# NADH dehydrogenase [ubiquinone] 1 beta subcomplex subunit 3 (NDUFB3), Macaca mulatta [F6VFX1]

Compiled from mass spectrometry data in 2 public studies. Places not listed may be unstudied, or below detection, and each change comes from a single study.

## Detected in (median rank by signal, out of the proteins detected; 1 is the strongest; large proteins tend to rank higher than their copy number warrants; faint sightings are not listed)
* heart | #320 of 3300 (1 study)
* superior temporal gyrus | #690 of 6000 (1 study)
* supramarginal gyrus | #710 of 6200 (1 study)
* frontal pole | #840 of 6000 (1 study)
* kidney | #850 of 5900 (1 study)
* hypothalamus | #930 of 6100 (1 study)
* skeletal muscle | #540 of 2000 (1 study)
* duodenum | #990 of 5900 (1 study)
* ileocecum | #1100 of 5300 (1 study)
* pituitary gland | #1400 of 7200 (1 study)
* pancreas | #1200 of 5300 (1 study)
* primary visual cortex | #600 of 1200 (1 study)
* thymus | #1400 of 6800 (1 study)
* liver | #1300 of 4900 (1 study)
* facial skin | #1100 of 3400 (1 study)
* stomach | #1500 of 6600 (1 study)
* dorsolateral prefrontal cortex | #620 of 1100 (1 study)
* adrenal gland | #1600 of 7100 (1 study)
* fallopian tube | #1600 of 6400 (1 study)
* entorhinal cortex | #740 of 1300 (1 study)
* spleen | #2100 of 6400 (1 study)
* hippocampus | #2500 of 5800 (1 study)
* lung | #2600 of 6200 (1 study)
* ovary | #2300 of 4400 (1 study)
* thyroid gland | #2400 of 5000 (1 study)
* carotid artery | #2300 of 4500 (1 study)
* femoral artery | #2100 of 3500 (1 study)
* femoral vein | #2200 of 3300 (1 study)
* aortic arch | #2900 of 4800 (1 study)
* uterus | #2900 of 4800 (1 study)